RAB28 – Late embryogenesis abundant protein 31 in Arabidopsis thaliana

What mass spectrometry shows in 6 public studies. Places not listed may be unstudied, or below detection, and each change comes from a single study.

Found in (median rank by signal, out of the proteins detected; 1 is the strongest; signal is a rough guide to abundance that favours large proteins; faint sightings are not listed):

  dry seed	no. 130 of 2800 (1 study)
  seed	no. 290 of 1400 (3 studies, 58 to 330)

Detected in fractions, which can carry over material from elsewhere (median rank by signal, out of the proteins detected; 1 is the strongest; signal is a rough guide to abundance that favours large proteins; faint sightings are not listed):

  seed, heat-stable proteome	no. 33 of 250 (1 study)
  seed, monosomes	no. 220 of 6300 (1 study)
  seed, polysomes	no. 290 of 5300 (1 study)
  germinating seed, heat-stable proteome	no. 110 of 490 (1 study)

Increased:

  imbibed (48 h) vs after-ripened seeds, monosomal fraction [seeds of Arabidopsis thaliana accession Cvi-0]: 2.1x (n=3)
  Cvi-0 vs Col-0, imbibed seeds, monosomal fraction [seeds of Arabidopsis thaliana accession Cvi-0 vs seeds of Arabidopsis thaliana accession Col-0]: 22x (n=3)
  Cvi-0 vs Col-0, imbibed seeds, polysomal fraction [seeds of Arabidopsis thaliana accession Cvi-0 vs seeds of Arabidopsis thaliana accession Col-0]: 26x (n=3)

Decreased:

  YFP-AFP2 overexpression vs Col-0 wild type [dry seeds of Arabidopsis thaliana]: 2.7x (n=3)
  YFP-AFP2 overexpression vs dwa1 dwa2 double mutant, both in dwa1 dwa2 background [dry seeds of Arabidopsis thaliana]: 2.8x (n=3)
  26 h vs 6 h after imbibition [seeds of Arabidopsis thaliana Col-0]: 2.4x (n=3)
  48 h vs 26 h after imbibition [seeds of Arabidopsis thaliana Col-0]: 27x (n=3)
  72 h vs 48 h after imbibition [seeds of Arabidopsis thaliana Col-0]: 5.7x (n=3)
  imbibed (48 h) vs after-ripened seeds, monosomal fraction [seeds of Arabidopsis thaliana accession Col-0]: 17x (n=3)
  imbibed (48 h) vs freshly harvested seeds, polysomal fraction [seeds of Arabidopsis thaliana accession Col-0]: 27x (n=3)